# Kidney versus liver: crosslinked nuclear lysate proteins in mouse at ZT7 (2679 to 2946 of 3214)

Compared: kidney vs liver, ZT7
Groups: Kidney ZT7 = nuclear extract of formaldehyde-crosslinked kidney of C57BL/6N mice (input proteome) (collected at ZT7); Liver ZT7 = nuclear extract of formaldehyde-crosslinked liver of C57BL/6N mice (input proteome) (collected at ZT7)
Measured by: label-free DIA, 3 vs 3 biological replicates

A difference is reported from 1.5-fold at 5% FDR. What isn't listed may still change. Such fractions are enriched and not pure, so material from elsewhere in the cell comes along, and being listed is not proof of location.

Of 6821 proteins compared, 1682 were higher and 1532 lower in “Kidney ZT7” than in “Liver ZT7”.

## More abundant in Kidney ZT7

| Gene | Accession | Description | Fold | Consistent replicates |
| --- | --- | --- | --- | --- |
| Yap1 | P46938 | Transcriptional coactivator YAP1 | 1.9× | 3/3 |
| RtcA | Q9D7H3 | RNA 3'-terminal phosphate cyclase | 1.9× | 3/3 |
| Hpcal1 | P62748 | Hippocalcin-like protein 1 | 1.9× | 3/3 |
| Phactr4 | Q501J7 | Phosphatase and actin regulator 4 | 1.9× | 3/3 |
| Tbca | P48428 | Tubulin-specific chaperone A | 1.9× | 3/3 |
| Kif3a | P28741 | Kinesin-like protein KIF3A | 1.9× | 3/3 |
| Isoc2b | Q9DCC7 | Isochorismatase domain-containing protein 2B | 1.9× | 3/3 |
| Cript | O70333 | Cysteine-rich PDZ-binding protein | 1.9× | 3/3 |
| Acbd6 | Q9D061 | Acyl-CoA-binding domain-containing protein 6 | 1.9× | 3/3 |
| Myl12a | Q6ZWQ9 | Isoform of Q3THE2, Myosin, light chain 12A, regulatory, non-sarcomeric | 1.9× | 3/3 |
| Crkl | P47941 | Crk-like protein | 1.9× | 3/3 |
| Bad | Q61337 | Bcl2-associated agonist of cell death | 1.9× | 3/3 |
| Ak2 | Q9WTP6 | Adenylate kinase 2, mitochondrial | 1.9× | 3/3 |
| Ppp1r21 | Q3TDD9 | Protein phosphatase 1 regulatory subunit 21 | 1.9× | 3/3 |
| Fam13a | Q8BGI4 | Protein FAM13A | 1.9× | 3/3 |
| Pls3 | Q99K51 | Plastin-3 | 1.9× | 3/3 |
| Anxa4 | P97429 | Annexin A4 | 1.9× | 3/3 |
| Isca1 | Q9D924 | Iron-sulfur cluster assembly 1 homolog, mitochondrial | 1.9× | 3/3 |
| Chchd1 | Q9CQA6 | Small ribosomal subunit protein mS37 | 1.9× | 3/3 |
| Pipox | Q9D826 | Peroxisomal sarcosine oxidase | 1.9× | 3/3 |
| Kng1 | O08677 | Kininogen-1 | 1.9× | 3/3 |
| Cisd1 | Q91WS0 | CDGSH iron-sulfur domain-containing protein 1 | 1.8× | 3/3 |
| Mrps18c | Q8R2L5 | Small ribosomal subunit protein bS18m | 1.8× | 3/3 |
| Snap29 | Q9ERB0 | Synaptosomal-associated protein 29 | 1.8× | 3/3 |
| Hmgn2 | P09602 | Non-histone chromosomal protein HMG-17 | 1.8× | 3/3 |
| Erbin | Q80TH2 | Erbin | 1.8× | 3/3 |
| Hspa12b | Q9CZJ2 | Heat shock 70 kDa protein 12B | 1.8× | 3/3 |
| Pdxk | Q8K183 | Pyridoxal kinase | 1.8× | 3/3 |
| Ppp2r3a | B2RXC8 | 3222402P14Rik protein | 1.8× | 3/3 |
| Cox19 | Q8K0C8 | Cytochrome c oxidase assembly protein COX19 | 1.8× | 3/3 |
| Lzts3 | A2AHG0 | Leucine zipper putative tumor suppressor 3 | 1.8× | 3/3 |
| Pcbd1 | P61458 | Pterin-4-alpha-carbinolamine dehydratase | 1.8× | 3/3 |
| Golga4 | Q91VW5 | Golgin subfamily A member 4 | 1.8× | 3/3 |
| Glrx | Q9QUH0 | Glutaredoxin-1 | 1.8× | 3/3 |
| Mapkapk3 | Q3UMW7 | MAP kinase-activated protein kinase 3 | 1.8× | 3/3 |
| Pcbd2 | Q9CZL5 | Pterin-4-alpha-carbinolamine dehydratase 2 | 1.8× | 3/3 |
| Akap9 | Q70FJ1 | A-kinase anchor protein 9 | 1.8× | 3/3 |
| Set | Q9EQU5 | Protein SET | 1.8× | 3/3 |
| Cdk4 | P30285 | Cyclin-dependent kinase 4 | 1.8× | 3/3 |
| Tgfbi | P82198 | Transforming growth factor-beta-induced protein ig-h3 | 1.8× | 3/3 |
| Washc1 | Q8VDD8 | WASH complex subunit 1 | 1.8× | 3/3 |
| Map1s | Q8C052 | Microtubule-associated protein 1S | 1.8× | 3/3 |
| Pkn1 | P70268 | Serine/threonine-protein kinase N1 | 1.8× | 3/3 |
| Pgm2 | Q7TSV4 | Phosphopentomutase | 1.8× | 3/3 |
| Tiprl | Q8BH58 | TIP41-like protein | 1.8× | 3/3 |
| Ttc12 | Q8BW49 | Tetratricopeptide repeat protein 12 | 1.8× | 3/3 |
| Sptb | P15508 | Spectrin beta chain, erythrocytic | 1.8× | 3/3 |
| Atp5mk | Q78IK2 | ATP synthase F(0) complex subunit k, mitochondrial | 1.8× | 3/3 |
| Mtnd4 | P03911 | NADH-ubiquinone oxidoreductase chain 4 | 1.8× | 3/3 |
| Nme1 | P15532 | Nucleoside diphosphate kinase A | 1.8× | 3/3 |
| Bola1 | Q9D8S9 | BolA-like protein 1 | 1.8× | 3/3 |
| Blvrb | Q923D2 | Flavin reductase (NADPH) | 1.8× | 3/3 |
| Dhrs4 | Q99LB2 | Dehydrogenase/reductase SDR family member 4 | 1.8× | 3/3 |
| Cep250 | Q60952 | Centrosome-associated protein CEP250 | 1.8× | 3/3 |
| Prkrip1 | Q9CWV6 | PRKR-interacting protein 1 | 1.8× | 3/3 |
| Pacs1 | Q8K212 | Phosphofurin acidic cluster sorting protein 1 | 1.8× | 3/3 |
| Homer3 | Q99JP6 | Homer protein homolog 3 | 1.8× | 3/3 |
| Ubl4a | P21126 | Ubiquitin-like protein 4A | 1.8× | 3/3 |
| Ttc19 | Q8CC21 | Tetratricopeptide repeat protein 19, mitochondrial | 1.8× | 3/3 |
| Gnaq | P21279 | Guanine nucleotide-binding protein G(q) subunit alpha | 1.8× | 3/3 |
| Ubqln2 | Q9QZM0 | Ubiquilin-2 | 1.8× | 3/3 |
| Itga1 | Q3V3R4 | Integrin alpha-1 | 1.8× | 3/3 |
| Tpi1 | P17751 | Triosephosphate isomerase | 1.8× | 3/3 |
| Pdpk1 | Q9Z2A0 | 3-phosphoinositide-dependent protein kinase 1 | 1.8× | 3/3 |
| Kras | P32883 | GTPase KRas | 1.8× | 3/3 |
| Ccdc6 | D3YZP9 | Coiled-coil domain-containing protein 6 | 1.8× | 3/3 |
| Dync1i2 | O88487 | Cytoplasmic dynein 1 intermediate chain 2 | 1.8× | 3/3 |
| Ube2g1 | P62254 | Ubiquitin-conjugating enzyme E2 G1 | 1.8× | 3/3 |
| Zng1 | Q8VEH6 | Zinc-regulated GTPase metalloprotein activator 1 | 1.8× | 3/3 |
| Nt5e | Q61503 | 5'-nucleotidase | 1.8× | 3/3 |
| Rab31 | Q921E2 | Ras-related protein Rab-31 | 1.8× | 3/3 |
| Frmd8 | Q3UFK8 | FERM domain-containing protein 8 | 1.8× | 3/3 |
| Mapk3 | Q63844 | Mitogen-activated protein kinase 3 | 1.8× | 3/3 |
| Luzp1 | Q8R4U7 | Leucine zipper protein 1 | 1.8× | 3/3 |
| Ddx28 | Q9CWT6 | Probable ATP-dependent RNA helicase DDX28 | 1.8× | 2/2 |
| Pgpep1 | Q9ESW8 | Pyroglutamyl-peptidase 1 | 1.8× | 3/3 |
| Sirt4 | Q8R216 | NAD-dependent protein lipoamidase sirtuin-4, mitochondrial | 1.8× | 3/3 |
| Rimoc1 | Q8BR90 | RAB7A-interacting MON1-CCZ1 complex subunit 1 | 1.8× | 3/3 |
| Hspa4 | Q61316 | Heat shock 70 kDa protein 4 | 1.8× | 3/3 |
| Klc4 | Q9DBS5 | Kinesin light chain 4 | 1.8× | 3/3 |
| Eno1 | P17182 | Alpha-enolase | 1.8× | 3/3 |
| Ablim1 | Q8K4G5 | Actin-binding LIM protein 1 | 1.8× | 3/3 |
| Atp5mf | P56135 | ATP synthase F(0) complex subunit f, mitochondrial | 1.8× | 3/3 |
| Strn3 | Q9ERG2 | Striatin-3 | 1.8× | 3/3 |
| Mrpl50 | Q8VDT9 | Large ribosomal subunit protein mL50 | 1.8× | 3/3 |
| Gars1 | Q9CZD3 | Glycine--tRNA ligase | 1.8× | 3/3 |
| Ostf1 | Q62422 | Osteoclast-stimulating factor 1 | 1.8× | 3/3 |
| Rnpep | Q8VCT3 | Aminopeptidase B | 1.8× | 3/3 |
| Myo7a | P97479 | Unconventional myosin-VIIa | 1.8× | 3/3 |
| Ube2f | Q9CY34 | NEDD8-conjugating enzyme UBE2F | 1.8× | 3/3 |
| Tmem126a | Q9D8Y1 | Transmembrane protein 126A | 1.8× | 3/3 |
| Pfas | Q5SUR0 | Phosphoribosylformylglycinamidine synthase | 1.8× | 3/3 |
| Tomm40 | Q9QYA2 | Mitochondrial import receptor subunit TOM40 homolog | 1.8× | 3/3 |
| Mrpl46 | Q9EQI8 | Large ribosomal subunit protein mL46 | 1.8× | 3/3 |
| H1-5 | P43276 | Histone H1.5 | 1.8× | 3/3 |
| Specc1l | Q2KN98 | Cytospin-A | 1.7× | 3/3 |
| Apool | Q78IK4 | MICOS complex subunit Mic27 | 1.7× | 3/3 |
| Mrpl13 | Q9D1P0 | Large ribosomal subunit protein uL13m | 1.7× | 3/3 |
| Dnajc19 | Q9CQV7 | Mitochondrial import inner membrane translocase subunit TIM14 | 1.7× | 3/3 |
| Ptpra | P18052 | Receptor-type tyrosine-protein phosphatase alpha | 1.7× | 3/3 |
| Serpinh1 | P19324 | Serpin H1 | 1.7× | 3/3 |
| Agt | P11859 | Angiotensinogen | 1.7× | 3/3 |
| Irf2bp1 | Q8R3Y8 | Interferon regulatory factor 2-binding protein 1 | 1.7× | 3/3 |
| Hadh | Q61425 | Hydroxyacyl-coenzyme A dehydrogenase, mitochondrial | 1.7× | 3/3 |
| Mrps18b | Q99N84 | Small ribosomal subunit protein mS40 | 1.7× | 3/3 |
| Aspscr1 | Q8VBT9 | Tether containing UBX domain for GLUT4 | 1.7× | 3/3 |
| Sh3glb1 | Q9JK48 | Endophilin-B1 | 1.7× | 3/3 |
| Tln1 | P26039 | Talin-1 | 1.7× | 3/3 |
| Rabif | Q91X96 | Guanine nucleotide exchange factor MSS4 | 1.7× | 3/3 |
| Coa7 | Q921H9 | Cytochrome c oxidase assembly factor 7 | 1.7× | 3/3 |
| Itpa | Q9D892 | Inosine triphosphate pyrophosphatase | 1.7× | 3/3 |
| Hspa9 | P38647 | Stress-70 protein, mitochondrial | 1.7× | 3/3 |
| Galk2 | Q68FH4 | N-acetylgalactosamine kinase | 1.7× | 3/3 |
| Exoc3 | Q6KAR6 | Exocyst complex component 3 | 1.7× | 3/3 |
| Hdac6 | Q9Z2V5 | Protein deacetylase HDAC6 | 1.7× | 3/3 |
| Acot4 | Q8BWN8 | Peroxisomal succinyl-coenzyme A thioesterase | 1.7× | 3/3 |
| Mrps34 | Q9JIK9 | Small ribosomal subunit protein mS34 | 1.7× | 3/3 |
| Coro1a | O89053 | Coronin-1A | 1.7× | 3/3 |
| Tuba4a | P68368 | Tubulin alpha-4A chain | 1.7× | 3/3 |
| Reps1 | O54916 | RalBP1-associated Eps domain-containing protein 1 | 1.7× | 3/3 |
| Trmt10c | Q3UFY8 | tRNA methyltransferase 10 homolog C | 1.7× | 3/3 |
| Trappc6b | Q9D289 | Trafficking protein particle complex subunit 6B | 1.7× | 3/3 |
| Q3TQI7 | Q3TQI7 | Splicing factor C9orf78 homolog | 1.7× | 3/3 |
| Ppif | Q99KR7 | Peptidyl-prolyl cis-trans isomerase F, mitochondrial | 1.7× | 3/3 |
| Mrpl9 | Q99N94 | Large ribosomal subunit protein bL9m | 1.7× | 3/3 |
| Pafah1b2 | Q61206 | Platelet-activating factor acetylhydrolase IB subunit alpha2 | 1.7× | 3/3 |
| Mrps14 | Q9CR88 | Small ribosomal subunit protein uS14m | 1.7× | 3/3 |
| Dguok | Q9QX60 | Deoxyguanosine kinase, mitochondrial | 1.7× | 3/3 |
| Cbr3 | Q8K354 | Carbonyl reductase [NADPH] 3 | 1.7× | 3/3 |
| Abhd14b | Q8VCR7 | Putative protein-lysine deacylase ABHD14B | 1.7× | 3/3 |
| Mrpl23 | O35972 | Large ribosomal subunit protein uL23m | 1.7× | 3/3 |
| Afg1l | Q3V384 | AFG1-like ATPase | 1.7× | 3/3 |
| Gpalpp1 | Q69ZC8 | GPALPP motifs-containing protein 1 | 1.7× | 3/3 |
| Sox13 | Q04891 | Transcription factor SOX-13 | 1.7× | 3/3 |

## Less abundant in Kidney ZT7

| Gene | Protein id | Description | Fold | Consistent replicates |
| --- | --- | --- | --- | --- |
| Skic3 | F8VPK0 | Superkiller complex protein 3 | 1.7× | 3/3 |
| Mlxipl | Q99MZ3 | Carbohydrate-responsive element-binding protein | 1.7× | 3/3 |
| Ecpas | Q6PDI5 | Proteasome adapter and scaffold protein ECM29 | 1.7× | 3/3 |
| Anapc5 | Q8BTZ4 | Anaphase-promoting complex subunit 5 | 1.7× | 3/3 |
| Acss3 | Q14DH7 | Acyl-CoA synthetase short-chain family member 3, mitochondrial | 1.7× | 3/3 |
| Erap1 | Q9EQH2 | Endoplasmic reticulum aminopeptidase 1 | 1.7× | 3/3 |
| Pigt | Q8BXQ2 | GPI-anchor transamidase component PIGT | 1.7× | 3/3 |
| Pctp | P53808 | Phosphatidylcholine transfer protein | 1.7× | 3/3 |
| Atg2b | Q80XK6 | Autophagy-related protein 2 homolog B | 1.7× | 3/3 |
| Pex6 | Q99LC9 | Peroxisomal ATPase PEX6 | 1.7× | 3/3 |
| Mms19 | Q9D071 | MMS19 nucleotide excision repair protein homolog | 1.7× | 3/3 |
| Fam98a | Q3TJZ6 | Protein FAM98A | 1.7× | 3/3 |
| Skic2 | Q6NZR5 | Superkiller complex protein 2 | 1.7× | 3/3 |
| Ints14 | Q8R3P6 | Integrator complex subunit 14 | 1.7× | 3/3 |
| Cdk17 | Q8K0D0 | Cyclin-dependent kinase 17 | 1.7× | 3/3 |
| Marchf5 | Q3KNM2 | E3 ubiquitin-protein ligase MARCHF5 | 1.7× | 3/3 |
| Psma6 | Q9QUM9 | Proteasome subunit alpha type-6 | 1.7× | 3/3 |
| Usp3 | Q91W36 | Ubiquitin carboxyl-terminal hydrolase 3 | 1.7× | 3/3 |
| Klf12 | O35738 | Krueppel-like factor 12 | 1.7× | 3/3 |
| Thoc6 | Q5U4D9 | THO complex subunit 6 homolog | 1.7× | 3/3 |
| Eef1b | O70251 | Elongation factor 1-beta | 1.7× | 3/3 |
| Rps15 | P62843 | Small ribosomal subunit protein uS19 | 1.7× | 3/3 |
| Abhd12 | Q99LR1 | Lysophosphatidylserine lipase ABHD12 | 1.7× | 3/3 |
| Ehmt1 | Q5DW34 | Histone-lysine N-methyltransferase EHMT1 | 1.7× | 3/3 |
| Upf1 | Q9EPU0 | Regulator of nonsense transcripts 1 | 1.7× | 3/3 |
| C5 | P06684 | Complement C5 | 1.7× | 3/3 |
| Cdk9 | Q99J95 | Cyclin-dependent kinase 9 | 1.7× | 3/3 |
| Copb1 | Q9JIF7 | Coatomer subunit beta | 1.7× | 3/3 |
| Edf1 | Q9JMG1 | Endothelial differentiation-related factor 1 | 1.7× | 3/3 |
| Nup210 | Q9QY81 | Nuclear pore membrane glycoprotein 210 | 1.7× | 3/3 |
| Cct4 | P80315 | T-complex protein 1 subunit delta | 1.7× | 3/3 |
| Acsl3 | Q9CZW4 | Fatty acid CoA ligase Acsl3 | 1.7× | 2/2 |
| Csk | P41241 | Tyrosine-protein kinase CSK | 1.7× | 3/3 |
| Nanp | Q9CPT3 | N-acylneuraminate-9-phosphatase | 1.7× | 3/3 |
| Hgd | O09173 | Homogentisate 1,2-dioxygenase | 1.7× | 3/3 |
| Dhdh | Q9DBB8 | Trans-1,2-dihydrobenzene-1,2-diol dehydrogenase | 1.7× | 3/3 |
| Rdx | P26043 | Radixin | 1.7× | 3/3 |
| Cnot1 | Q6ZQ08 | CCR4-NOT transcription complex subunit 1 | 1.7× | 3/3 |
| Prpf6 | Q91YR7 | Pre-mRNA-processing factor 6 | 1.7× | 3/3 |
| Eif3c | Q8R1B4 | Eukaryotic translation initiation factor 3 subunit C | 1.7× | 3/3 |
| Mcm6 | P97311 | DNA replication licensing factor MCM6 | 1.7× | 3/3 |
| Pabpc1 | P29341 | Polyadenylate-binding protein 1 | 1.7× | 3/3 |
| Mtarc2 | Q922Q1 | Mitochondrial amidoxime reducing component 2 | 1.7× | 3/3 |
| Scfd1 | Q8BRF7 | Sec1 family domain-containing protein 1 | 1.7× | 3/3 |
| Carnmt1 | Q80UY1 | Carnosine N-methyltransferase | 1.7× | 3/3 |
| Rarres2 | Q9DD06 | Retinoic acid receptor responder protein 2 | 1.7× | 3/3 |
| Bdh1 | Q80XN0 | D-beta-hydroxybutyrate dehydrogenase, mitochondrial | 1.7× | 3/3 |
| Cenpv | Q9CXS4 | Centromere protein V | 1.7× | 3/3 |
| Mug1 | P28665 | Murinoglobulin-1 | 1.7× | 3/3 |
| Rfc5 | Q9D0F6 | Replication factor C subunit 5 | 1.7× | 3/3 |
| 2200002D01Rik | Q9D809 | RIKEN cDNA 2200002D01 gene | 1.7× | 3/3 |
| Cpsf2 | O35218 | Cleavage and polyadenylation specificity factor subunit 2 | 1.7× | 3/3 |
| Ints10 | Q8K2A7 | Integrator complex subunit 10 | 1.7× | 3/3 |
| Lancl1 | O89112 | Glutathione S-transferase LANCL1 | 1.7× | 3/3 |
| Rps6kb2 | Q9Z1M4 | Ribosomal protein S6 kinase beta-2 | 1.7× | 3/3 |
| Cnot9 | Q9JKY0 | CCR4-NOT transcription complex subunit 9 | 1.7× | 3/3 |
| Ptrh2 | Q8R2Y8 | Peptidyl-tRNA hydrolase 2, mitochondrial | 1.7× | 3/3 |
| Kpna1 | Q60960 | Importin subunit alpha-5 | 1.7× | 3/3 |
| Magt1 | Q9CQY5 | Dolichyl-diphosphooligosaccharide--protein glycosyltransferase subunit MAGT1 | 1.7× | 3/3 |
| Pelo | Q80X73 | Protein pelota homolog | 1.7× | 3/3 |
| Rela | Q04207 | Transcription factor p65 | 1.7× | 3/3 |
| Arhgap42 | B2RQE8 | Rho GTPase-activating protein 42 | 1.7× | 3/3 |
| Cpsf1 | Q9EPU4 | Cleavage and polyadenylation specificity factor subunit 1 | 1.7× | 3/3 |
| Spast | Q9QYY8 | Spastin | 1.7× | 3/3 |
| Cdc42bpb | Q7TT50 | Serine/threonine-protein kinase MRCK beta | 1.7× | 3/3 |
| Ints9 | Q8K114 | Integrator complex subunit 9 | 1.7× | 3/3 |
| Echdc3 | Q9D7J9 | Enoyl-CoA hydratase domain-containing protein 3, mitochondrial | 1.7× | 3/3 |
| Cds2 | Q99L43 | Phosphatidate cytidylyltransferase 2 | 1.7× | 3/3 |
| Farp2 | Q91VS8 | FERM, ARHGEF and pleckstrin domain-containing protein 2 | 1.7× | 3/3 |
| Trmt1l | A2RSY6 | tRNA (guanine(27)-N(2))-dimethyltransferase | 1.7× | 3/3 |
| Kif1c | O35071 | Kinesin-like protein KIF1C | 1.7× | 3/3 |
| Plek | Q9JHK5 | Pleckstrin | 1.7× | 3/3 |
| Adpgk | Q8VDL4 | ADP-dependent glucokinase | 1.7× | 3/3 |
| Stx18 | Q8VDS8 | Syntaxin-18 | 1.7× | 3/3 |
| Maea | Q4VC33 | E3 ubiquitin-protein transferase MAEA | 1.7× | 3/3 |
| Top3b | Q9Z321 | DNA topoisomerase 3-beta-1 | 1.7× | 3/3 |
| Nub1 | P54729 | NEDD8 ultimate buster 1 | 1.7× | 3/3 |
| Prkra | Q9WTX2 | Interferon-inducible double-stranded RNA-dependent protein kinase activator A | 1.7× | 3/3 |
| Sf3b3 | Q921M3 | Splicing factor 3B subunit 3 | 1.7× | 3/3 |
| Rps29 | P62274 | Small ribosomal subunit protein uS14 | 1.7× | 3/3 |
| Apof | Q91V80 | Apolipoprotein F | 1.7× | 3/3 |
| Eif5 | P59325 | Eukaryotic translation initiation factor 5 | 1.7× | 3/3 |
| Araf | P04627 | Serine/threonine-protein kinase A-Raf | 1.7× | 3/3 |
| Riok3 | Q9DBU3 | Serine/threonine-protein kinase RIO3 | 1.7× | 3/3 |
| Ints6 | Q6PCM2 | Integrator complex subunit 6 | 1.7× | 3/3 |
| Nup205 | A0A0J9YUD5 | Isoform of B9EJ54, Nucleoporin 205 | 1.7× | 3/3 |
| Rrp36 | Q3UFY0 | Ribosomal RNA processing protein 36 homolog | 1.7× | 3/3 |
| Nploc4 | P60670 | Nuclear protein localization protein 4 homolog | 1.7× | 3/3 |
| Prpf8 | Q99PV0 | Pre-mRNA-processing-splicing factor 8 | 1.7× | 3/3 |
| Gtf2h1 | Q9DBA9 | General transcription factor IIH subunit 1 | 1.7× | 3/3 |
| Ap2m1 | P84091 | AP-2 complex subunit mu | 1.6× | 3/3 |
| Synj2bp | Q9D6K5 | Synaptojanin-2-binding protein | 1.6× | 3/3 |
| Fggy | A2AJL3 | FGGY carbohydrate kinase domain-containing protein | 1.6× | 3/3 |
| Gtf2h2 | Q9JIB4 | General transcription factor IIH subunit 2 | 1.6× | 3/3 |
| Arih2 | Q9Z1K6 | E3 ubiquitin-protein ligase ARIH2 | 1.6× | 3/3 |
| Ogfod2 | Q9CQ04 | 2-oxoglutarate and iron-dependent oxygenase domain-containing protein 2 | 1.6× | 3/3 |
| Nup85 | Q8R480 | Nuclear pore complex protein Nup85 | 1.6× | 3/3 |
| Tlk2 | O55047 | Serine/threonine-protein kinase tousled-like 2 | 1.6× | 3/3 |
| Ago2 | Q8CJG0 | Protein argonaute-2 | 1.6× | 3/3 |
| Ppox | P51175 | Protoporphyrinogen oxidase | 1.6× | 3/3 |
| Prpf31 | Q8CCF0 | U4/U6 small nuclear ribonucleoprotein Prp31 | 1.6× | 3/3 |
| Gemin5 | Q8BX17 | Gem-associated protein 5 | 1.6× | 3/3 |
| Pitpnm2 | Q6ZPQ6 | Membrane-associated phosphatidylinositol transfer protein 2 | 1.6× | 3/3 |
| Meak7 | Q8K0P3 | MTOR-associated protein MEAK7 | 1.6× | 3/3 |
| Clec16a | Q80U30 | Protein CLEC16A | 1.6× | 3/3 |
| Emc3 | Q99KI3 | ER membrane protein complex subunit 3 | 1.6× | 3/3 |
| Ttc17 | E9PVB5 | Tetratricopeptide repeat protein 17 | 1.6× | 3/3 |
| Akap1 | O08715 | A-kinase anchor protein 1, mitochondrial | 1.6× | 3/3 |
| Cel | Q64285 | Bile salt-activated lipase | 1.6× | 3/3 |
| Sec13 | Q9D1M0 | Protein SEC13 homolog | 1.6× | 3/3 |
| Fn1 | P11276 | Fibronectin | 1.6× | 3/3 |
| Zw10 | O54692 | Centromere/kinetochore protein zw10 homolog | 1.6× | 3/3 |
| Eftud2 | O08810 | 116 kDa U5 small nuclear ribonucleoprotein component | 1.6× | 3/3 |
| Fyco1 | Q8VDC1 | FYVE and coiled-coil domain-containing protein 1 | 1.6× | 3/3 |
| Stag2 | O35638 | Cohesin subunit SA-2 | 1.6× | 3/3 |
| Hycc1 | Q6P9N1 | Hyccin | 1.6× | 3/3 |
| Aars1 | Q8BGQ7 | Alanine--tRNA ligase, cytoplasmic | 1.6× | 3/3 |
| Ngef | Q8CHT1 | Ephexin-1 | 1.6× | 3/3 |
| Top1 | Q04750 | DNA topoisomerase 1 | 1.6× | 3/3 |
| Sbds | P70122 | Ribosome maturation protein SBDS | 1.6× | 3/3 |
| Use1 | Q9CQ56 | Vesicle transport protein USE1 | 1.6× | 3/3 |
| Cbs | Q91WT9 | Cystathionine beta-synthase | 1.6× | 3/3 |
| Esrra | O08580 | Steroid hormone receptor ERR1 | 1.6× | 3/3 |
| Coro1b | Q9WUM3 | Coronin-1B | 1.6× | 3/3 |
| Rps21 | Q9CQR2 | Small ribosomal subunit protein eS21 | 1.6× | 3/3 |
| Txndc5 | Q91W90 | Thioredoxin domain-containing protein 5 | 1.6× | 3/3 |
| Tnpo3 | Q6P2B1 | Transportin-3 | 1.6× | 3/3 |
| Lrrfip1 | Q3UZ39 | Leucine-rich repeat flightless-interacting protein 1 | 1.6× | 3/3 |
| Tfip11 | Q9ERA6 | Tuftelin-interacting protein 11 | 1.6× | 3/3 |
| FAM120A | Q6A0A9 | Constitutive coactivator of PPAR-gamma-like protein 1 | 1.6× | 3/3 |
| Zfyve26 | Q5DU37 | Zinc finger FYVE domain-containing protein 26 | 1.6× | 3/3 |
| Emc2 | Q9CRD2 | ER membrane protein complex subunit 2 | 1.6× | 3/3 |
| Xpnpep3 | B7ZMP1 | Xaa-Pro aminopeptidase 3 | 1.6× | 3/3 |
| Kars1 | Q99MN1 | Lysine--tRNA ligase | 1.6× | 3/3 |